## tm9sf3 (Transmembrane 9 superfamily member), Danio rerio

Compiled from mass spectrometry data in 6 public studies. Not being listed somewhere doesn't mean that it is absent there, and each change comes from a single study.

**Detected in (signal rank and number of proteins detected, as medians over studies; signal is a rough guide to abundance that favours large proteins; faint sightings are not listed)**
PAC2 cells; rank 1600 of 6400 (1 study)
liver; rank 1500 of 5200 (1 study)
larval trunk; rank 2200 of 5700 (1 study)
sperm; rank 2200 of 4700 (1 study)
larva; rank 3700 of 6000 (1 study)
atrium; rank 3500 of 5300 (1 study)